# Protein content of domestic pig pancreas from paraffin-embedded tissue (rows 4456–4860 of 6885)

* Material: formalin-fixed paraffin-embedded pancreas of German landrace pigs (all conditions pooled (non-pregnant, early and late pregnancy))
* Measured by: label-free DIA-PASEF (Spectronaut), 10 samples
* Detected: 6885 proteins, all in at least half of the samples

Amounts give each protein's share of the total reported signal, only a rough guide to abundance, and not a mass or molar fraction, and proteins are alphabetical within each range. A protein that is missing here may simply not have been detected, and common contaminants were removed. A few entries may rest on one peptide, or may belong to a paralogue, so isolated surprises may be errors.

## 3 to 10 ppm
gene,protein name
AAAS,Aladin WD repeat nucleoporin
AAR2,Protein AAR2 homolog
AASDHPPT,L-aminoadipate-semialdehyde dehydrogenase-phosphopantetheinyl transferase
ABCA9,ATP binding cassette subfamily A member 9
ABCD4,ATP binding cassette subfamily D member 4
ACAP2,"Arf-GAP with coiled-coil, ANK repeat and PH domain-containing protein"
ADGRE5,Adhesion G protein-coupled receptor E5
AFTPH,Aftiphilin
AIG1,Androgen induced 1
AKAP10,"A-kinase anchor protein 10, mitochondrial"
ALG14,ALG14 UDP-N-acetylglucosaminyltransferase subunit
ANKRD54,Ankyrin repeat domain-containing protein 54
ANO6,Anoctamin
AP3S2,Adaptor related protein complex 3 subunit sigma 2
AP4S1,Adaptor related protein complex 4 subunit sigma 1
APLF,Aprataxin and PNKP like factor
ARHGAP21,Rho GTPase activating protein 21
ARHGAP32,Rho GTPase activating protein 32
ARHGEF40,Rho guanine nucleotide exchange factor 40
ARL15,ADP ribosylation factor like GTPase 15
ARL2,ADP ribosylation factor like GTPase 2
ARMT1,Sugar phosphate phosphatase
ASCC1,K Homology domain-containing protein
ASMTL,Acetylserotonin O-methyltransferase like
ATG2A,Autophagy related 2A
ATP4B,Potassium-transporting ATPase subunit beta
ATPAF1,ATP synthase mitochondrial F1 complex assembly factor 1
ATPAF2,ATP synthase mitochondrial F1 complex assembly factor 2
AZU1,Azurocidin
BCAS3,BCAS3 microtubule associated cell migration factor
BID,BH3-interacting domain death agonist
BNIP3L,BCL2 interacting protein 3 like
BRAF,non-specific serine/threonine protein kinase
BRCC3,Lys-63-specific deubiquitinase
BRD2,Bromodomain-containing protein 2
C1S,Complement C1s subcomponent
C2orf69,Chromosome 2 open reading frame 69
CAMLG,Guided entry of tail-anchored proteins factor
CAPN5,Calpain 5
CAPS,EF-hand domain-containing protein
CASC3,Protein CASC3
CBL,E3 ubiquitin-protein ligase CBL
CBLL1,E3 ubiquitin-protein ligase Hakai
CCNK,Cyclin K
CD14,Monocyte differentiation antigen CD14
CD248,CD248 molecule
CDC34,"Cell division cycle 34, ubiqiutin conjugating enzyme"
CDK20,Cyclin-dependent kinase 20
CEBPZ,CCAAT enhancer binding protein zeta
CELF2,CUGBP Elav-like family member 2
CFAP36,Cilia- and flagella-associated protein 36
CHCHD1,Coiled-coil-helix-coiled-coil-helix domain containing 1
CHL1,Cell adhesion molecule L1 like
CHTOP,Chromatin target of PRMT1
CLASP1,Cytoplasmic linker associated protein 1
CLDN7,Claudin
CLDND1,Claudin domain containing 1
CMTM6,CKLF like MARVEL transmembrane domain containing 6
CNNM3,Metal transporter
CNOT11,CCR4-NOT transcription complex subunit 11
CNOT7,CCR4-NOT transcription complex subunit 7
COL16A1,Collagen type XVI alpha 1 chain
COPS7B,COP9 signalosome subunit 7B
CPT1A,carnitine O-palmitoyltransferase
CRLF3,Cytokine receptor like factor 3
CTF1,Cardiotrophin 1
CTIF,Cap binding complex dependent translation initiation factor
CWC25,CWC25 spliceosome associated protein homolog
CXXC1,CXXC-type zinc finger protein 1
DCAF1,DDB1 and CUL4 associated factor 1
DCP1A,mRNA-decapping enzyme 1A
DDX50,RNA helicase
DDX52,RNA helicase
DENND11,DENN domain-containing protein 11
DENND4A,DENN domain containing 4A
DGKE,Diacylglycerol kinase
DGKZ,Diacylglycerol kinase
DHX16,Pre-mRNA-splicing factor ATP-dependent RNA helicase DHX16
DHX8,RNA helicase
DNAJB9,DnaJ homolog subfamily B member 9
DNAJC10,DnaJ homolog subfamily C member 10
DNAJC9,DnaJ heat shock protein family (Hsp40) member C9
DNTTIP2,Deoxynucleotidyltransferase terminal interacting protein 2
DPH2,Diphthamide biosynthesis 2
DPH5,diphthine methyl ester synthase
ECD,Ecdysoneless cell cycle regulator
ECSIT,"Evolutionarily conserved signaling intermediate in Toll pathway, mitochondrial"
EFNB1,Ephrin-B1
EGFLAM,"EGF like, fibronectin type III and laminin G domains"
EHMT2,Euchromatic histone lysine methyltransferase 2
EIF1AD,Probable RNA-binding protein EIF1AD
EIF4ENIF1,Eukaryotic translation initiation factor 4E nuclear import factor 1
EML1,EMAP like 1
ENPP5,Ectonucleotide pyrophosphatase/phosphodiesterase family member 5
ENTPD5,nucleoside diphosphate phosphatase
EPSTI1,Epithelial stromal interaction 1
ETFRF1,Electron transfer flavoprotein regulatory factor 1
EXOSC1,Exosome component 1
EXTL1,Exostosin like glycosyltransferase 1
FAM185A,Family with sequence similarity 185 member A
FBXO6,F-box protein 6
FCF1,FCF1 rRNA-processing protein
FKBPL,FKBP prolyl isomerase like
FMNL1,Formin like 1
FMNL3,Formin like 3
FMO3,Flavin-containing monooxygenase
FMOD,Fibromodulin
FNBP4,Formin binding protein 4
FOXP1,Forkhead box P1
FRG1,FSHD region gene 1
FRYL,FRY like transcription coactivator
GADD45GIP1,Large ribosomal subunit protein mL64
GALNT1,Polypeptide N-acetylgalactosaminyltransferase 1
GCNT4,Glucosaminyl (N-acetyl) transferase 4
GEMIN4,Gem nuclear organelle associated protein 4
GFAP,Glial fibrillary acidic protein
GGA3,"Golgi associated, gamma adaptin ear containing, ARF binding protein 3"
GLB1L,Galactosidase beta 1 like
GORASP1,Golgi reassembly stacking protein 1
GPR180,G protein-coupled receptor 180
GPSM1,G protein signaling modulator 1
GRAMD2B,GRAM domain containing 2B
GRHL2,Grainyhead like transcription factor 2
GRIP1,Glutamate receptor interacting protein 1
GRP,Gastrin-releasing peptide
GTF2F2,General transcription factor IIF subunit 2
GUCY1B1,Guanylate cyclase soluble subunit beta-1
HABP4,Hyaluronan binding protein 4
HACE1,E3 ubiquitin-protein ligase HACE1
HDAC2,Histone deacetylase
HDDC3,"Guanosine-3',5'-bis(diphosphate) 3'-pyrophosphohydrolase MESH1"
HDHD3,Haloacid dehalogenase-like hydrolase domain-containing protein 3
HIF1AN,Hypoxia inducible factor 1 subunit alpha inhibitor
HIGD1A,HIG1 hypoxia inducible domain family member 1A
HLCS,Holocarboxylase synthetase
IFT20,Intraflagellar transport 20
IGSF8,Immunoglobulin superfamily member 8
IL17D,Interleukin 17D
ILDR1,Immunoglobulin like domain containing receptor 1
INPP1,Inositol polyphosphate-1-phosphatase
INTS2,Integrator complex subunit 2
IRF2BPL,Interferon regulatory factor 2 binding protein like
IRF6,Interferon regulatory factor 6
ITM2B,Integral membrane protein 2B
JMJD7,JmjC domain-containing protein 7
KANK3,KN motif and ankyrin repeat domains 3
KDM4C,[histone H3]-trimethyl-L-lysine(9) demethylase
KDM5C,Lysine-specific demethylase 5C
KIAA1191,Putative monooxygenase p33MONOX
KIF16B,Kinesin family member 16B
KIF1B,Kinesin family member 1B
KLHL22,Kelch-like protein 22
KNOP1,Lysine rich nucleolar protein 1
KTI12,Protein KTI12 homolog
L1CAM,L1 cell adhesion molecule
LEO1,RNA polymerase-associated protein LEO1
LIMS2,LIM and senescent cell antigen-like-containing domain protein
LLGL1,LLGL scribble cell polarity complex component 1
LPCAT3,Lysophospholipid acyltransferase 5
LRP2,Low-density lipoprotein receptor-related protein 2
LRRC20,Leucine rich repeat containing 20
LYRM1,LYR motif containing 1
LYSMD3,LysM and putative peptidoglycan-binding domain-containing protein 3
MAP2K7,mitogen-activated protein kinase kinase
MAP4K5,non-specific serine/threonine protein kinase
MAPK12,Mitogen-activated protein kinase
MAPKAP1,Target of rapamycin complex 2 subunit MAPKAP1
MARK3,non-specific serine/threonine protein kinase
MBD2,Methyl-CpG binding domain protein 2
MCC,MCC regulator of WNT signaling pathway
MCM3AP,Minichromosome maintenance complex component 3 associated protein
MECOM,MDS1 and EVI1 complex locus
METTL14,N6-adenosine-methyltransferase non-catalytic subunit
METTL24,Methyltransferase like 24
MIB1,RING-type E3 ubiquitin transferase
MICAL2,F-actin monooxygenase
MID2,RING-type E3 ubiquitin transferase
MINDY2,Ubiquitin carboxyl-terminal hydrolase
MKRN1,RING-type E3 ubiquitin transferase
MPC2,Mitochondrial pyruvate carrier
MPZ,Myelin protein P0
MRGPRF,MAS related GPR family member F
MRPL16,Large ribosomal subunit protein uL16m
MRPL33,Large ribosomal subunit protein bL33m
MRPL51,Large ribosomal subunit protein mL51
MRPL55,Mitochondrial ribosomal protein L55
MRPS14,Mitochondrial ribosomal protein S14
MRPS21,"28S ribosomal protein S21, mitochondrial"
MRPS24,"28S ribosomal protein S24, mitochondrial"
MRPS27,Mitochondrial ribosomal protein S27
MRTFA,Myocardin related transcription factor A
MSH2,DNA mismatch repair protein
MST1,Macrophage stimulating 1
MT-ND3,NADH-ubiquinone oxidoreductase chain 3
MT3,Metallothionein-3
MTERF4,Mitochondrial transcription termination factor 4
MTHFD1L,formate--tetrahydrofolate ligase
MTIF2,Mitochondrial translational initiation factor 2
MTMR6,phosphatidylinositol-3-phosphatase
MTMR9,Myotubularin related protein 9
MTURN,Maturin
MYLK,"Myosin light chain kinase, smooth muscle"
MYO1D,Unconventional myosin-Id
MZT1,Mitotic spindle organizing protein 1
NAA16,"N(alpha)-acetyltransferase 16, NatA auxiliary subunit"
NAA30,"N-alpha-acetyltransferase 30, NatC catalytic subunit"
NAGPA,N-acetylglucosamine-1-phosphodiester alpha-N-acetylglucosaminidase
NCDN,Neurochondrin
NDUFAF4,NADH dehydrogenase [ubiquinone] 1 alpha subcomplex assembly factor 4
NEK1,non-specific serine/threonine protein kinase
NELFCD,Negative elongation factor D
NMRAL1,NmrA-like family domain-containing protein 1
NOC2L,Nucleolar complex protein 2 homolog
NOL12,Nucleolar protein 12
NOL7,Nucleolar protein 7
NOP9,NOP9 nucleolar protein
NRDC,Nardilysin convertase
NRP1,Neuropilin
NUDT16L1,Nudix hydrolase 16 like 1
OCRL,phosphoinositide 5-phosphatase
OSBPL3,Oxysterol-binding protein
OSBPL9,Oxysterol-binding protein
PAF1,RNA polymerase II-associated factor 1 homolog
PAH,phenylalanine 4-monooxygenase
PAK1,non-specific serine/threonine protein kinase
PALM2AKAP2,A-kinase anchor protein 2
PANK4,4'-phosphopantetheine phosphatase
PARG,poly(ADP-ribose) glycohydrolase
PARP2,Poly [ADP-ribose] polymerase
PARS2,proline--tRNA ligase
PATJ,PATJ crumbs cell polarity complex component
PCID2,PCI domain-containing protein 2
PDGFRB,Platelet-derived growth factor receptor beta
PDX1,Pancreas/duodenum homeobox protein 1
PF4,Platelet factor 4
PGGT1B,Geranylgeranyl transferase type-1 subunit beta
PHF3,PHD finger protein 3
PHKB,Phosphorylase b kinase regulatory subunit
PHKG2,phosphorylase kinase
PHYHD1,Phytanoyl-CoA dioxygenase domain-containing protein 1
PIGS,GPI transamidase component PIG-S
PIP4K2B,Phosphatidylinositol-5-phosphate 4-kinase type 2 beta
PIP4P1,"Phosphatidylinositol-4,5-bisphosphate 4-phosphatase"
PITPNC1,Nucleolar protein 11
PLA2G6,phospholipase A2
PLIN4,Perilipin 4
PLXNA1,Plexin A1
POGZ,Pogo transposable element derived with ZNF domain
POLD1,DNA polymerase
POLE3,DNA polymerase epsilon subunit 3
POLM,DNA-directed DNA/RNA polymerase mu
POLR1A,DNA-directed RNA polymerase subunit
POLR3A,DNA-directed RNA polymerase subunit
PPP1R10,Serine/threonine-protein phosphatase 1 regulatory subunit 10
PRKACB,cAMP-dependent protein kinase catalytic subunit beta
PRNP,Major prion protein
PSMB8,Proteasome subunit beta type-8
PTCD3,Small ribosomal subunit protein mS39
PTDSS1,Phosphatidylserine synthase
PTGFRN,Prostaglandin F2 receptor inhibitor
PTPN1,Tyrosine-protein phosphatase non-receptor type
PTPN2,Tyrosine-protein phosphatase non-receptor type
PTPRF,protein-tyrosine-phosphatase
PTPRK,protein-tyrosine-phosphatase
PWP1,"PWP1 homolog, endonuclein"
PWWP3B,PWWP domain containing 3B
RAB19,Ras-related protein Rab-19
RAB23,"RAB23, member RAS oncogene family"
RABEPK,Rab9 effector protein with kelch motifs
RABGAP1,RAB GTPase activating protein 1
RALBP1,RalA binding protein 1
RASIP1,Ras interacting protein 1
RBBP5,"RB binding protein 5, histone lysine methyltransferase complex subunit"
RBM12B,RNA binding motif protein 12B
RBM23,Protein arginine N-methyltransferase 5
RBM27,RNA binding motif protein 27
RBM28,RNA binding motif protein 28
RBM34,RNA binding motif protein 34
RBMS1,RNA binding motif single stranded interacting protein 1
RCAN1,Calcipressin-1
RCN3,Reticulocalbin 3
REPIN1,Replication initiator 1
RFC2,Replication factor C subunit 2
RGCC,Regulator of cell cycle
RNASEH2A,Ribonuclease
RNASEH2C,Ribonuclease H2 subunit C
RNF13,RING-type E3 ubiquitin transferase
RNF181,E3 ubiquitin-protein ligase RNF181
RNF25,Ring finger protein 25
RPP40,Ribonuclease P/MRP subunit p40
RPTOR,Regulatory associated protein of MTOR complex 1
RPUSD1,RNA pseudouridine synthase domain containing 1
RPUSD2,RNA pseudouridine synthase domain containing 2
RSL24D1,Probable ribosome biogenesis protein RLP24
RTN4IP1,Reticulon 4 interacting protein 1
S100G,Protein S100-G
SARM1,NAD(+) hydrolase SARM1
SCARB1,Scavenger receptor class B member 1
SCOC,Short coiled-coil protein
SCPEP1,Carboxypeptidase
SDAD1,Protein SDA1
SDHD,"Succinate dehydrogenase [ubiquinone] cytochrome b small subunit, mitochondrial"
SEMA4B,Semaphorin 4B
SFXN4,Sideroflexin 4
SGSH,N-sulfoglucosamine sulfohydrolase
SH3BP5L,SH3 domain-binding protein 5
SH3RF1,E3 ubiquitin-protein ligase SH3RF1
SHOC2,Leucine-rich repeat protein SHOC-2 isoform 1
SLC11A2,Solute carrier family 11 member 2
SLC12A8,Solute carrier family 12 member 8
SLC25A20,Mitochondrial carnitine/acylcarnitine carrier protein
SLC25A21,Mitochondrial 2-oxodicarboxylate carrier
SLC25A45,Solute carrier family 25 member 45
SLC2A5,"Solute carrier family 2, facilitated glucose transporter member 5"
SLC30A1,Solute carrier family 30 member 1
SLC31A1,High affinity copper uptake protein 1
SLC38A3,Solute carrier family 38 member 3
SLIT3,Slit guidance ligand 3
SLU7,Pre-mRNA-splicing factor SLU7
SMG8,Nonsense-mediated mRNA decay factor SMG8
SNAP25,Multifunctional fusion protein
SNUPN,Snurportin 1
SNX15,Sorting nexin 15
SPAG7,Sperm associated antigen 7
SPEN,Spen family transcriptional repressor
SPG21,Maspardin
SPRP,Cornifin
SRSF12,Serine and arginine rich splicing factor 12
SS18,SS18 subunit of BAF chromatin remodeling complex
ST7,Suppressor of tumorigenicity 7 protein
STAT5B,Signal transducer and activator of transcription 5B
STAU2,Double-stranded RNA-binding protein Staufen homolog 2
STN1,CST complex subunit STN1
STX2,Syntaxin 2
SUGCT,Succinyl-CoA:glutarate-CoA transferase
SULT1A3,Sulfotransferase
SUPV3L1,"ATP-dependent RNA helicase SUPV3L1, mitochondrial"
SYTL5,Synaptotagmin like 5
TAB3,TGF-beta activated kinase 1 (MAP3K7) binding protein 3
TANK,TRAF family member associated NFKB activator
TAP2,ABC-type antigen peptide transporter
TBC1D20,TBC1 domain family member 20
TBL1X,F-box-like/WD repeat-containing protein TBL1X
TBRG4,FAST kinase domain-containing protein 4
TENT5C,Terminal nucleotidyltransferase 5C
TEX2,Testis expressed 2
TGFBRAP1,Transforming growth factor beta receptor associated protein 1
THOC7,THO complex subunit 7 homolog
TIGAR,"Fructose-2,6-bisphosphatase TIGAR"
TIMM23B,Mitochondrial import inner membrane translocase subunit TIM23
TIMM44,Translocase of inner mitochondrial membrane 44
TM4SF1,Transmembrane 4 L six family member 1
TMCO6,Transmembrane and coiled-coil domains 6
TMED8,Protein TMED8 isoform b
TMEM134,Transmembrane protein 134
TMEM135,Transmembrane protein 135
TMEM209,Transmembrane protein 209
TMEM63A,CSC1-like protein 1
TMUB2,Transmembrane and ubiquitin-like domain containing 2
TNFRSF6B,Zinc finger CCCH-type with G patch domain-containing protein
TNPO3,Transportin 3
TNRC6B,Trinucleotide repeat containing adaptor 6B
TOR1A,Torsin
TPPP3,Tubulin polymerization-promoting protein family member 3
TRAFD1,TRAF-type zinc finger domain-containing protein 1
TRIM21,RING-type E3 ubiquitin transferase
TRIP4,Thyroid hormone receptor interactor 4
TRMT6,tRNA (adenine(58)-N(1))-methyltransferase non-catalytic subunit TRM6
TSEN54,tRNA splicing endonuclease subunit 54
TSPAN31,Tetraspanin-31
TTC31,Tetratricopeptide repeat domain 31
TTC39C,Tetratricopeptide repeat domain 39C
TTC7B,Tetratricopeptide repeat domain 7B
TUBGCP3,Gamma-tubulin complex component
TXNDC15,Thioredoxin domain containing 15
TXNL4B,Thioredoxin-like protein
TYRO3,Tyrosine-protein kinase receptor TYRO3
UBE2E3,Ubiquitin conjugating enzyme E2 E3
UBE2F,UBC core domain-containing protein
UBE2Q1,Ubiquitin conjugating enzyme E2 Q1
UBR3,E3 ubiquitin-protein ligase
UBXN2B,UBX domain-containing protein 2B
URB2,URB2 ribosome biogenesis homolog
USP11,ubiquitinyl hydrolase 1
USP25,Ubiquitin specific peptidase 25
USP40,Ubiquitin specific peptidase 40
UXS1,UDP-glucuronic acid decarboxylase 1
VILL,Villin like
VPS13A,Vacuolar protein sorting 13 homolog A
VPS33A,Vacuolar protein sorting-associated protein 33A
WBP2,WW domain binding protein 2
WDR11,WD repeat domain 11
WDR20,WD repeat domain 20
WDR45B,WD repeat domain phosphoinositide-interacting protein 3
WDR74,WD repeat domain 74
WWP2,E3 ubiquitin-protein ligase
XPA,"XPA, DNA damage recognition and repair factor"
YES1,Tyrosine-protein kinase
YIF1B,Protein YIF1
YTHDC1,YTH domain-containing family protein
ZCCHC9,CCHC-type domain-containing protein
ZDHHC13,Palmitoyltransferase
ZFAND6,AN1-type zinc finger protein 6
ZFPM1,"Zinc finger protein, FOG family member 1"
ZNHIT2,Zinc finger HIT-type containing 2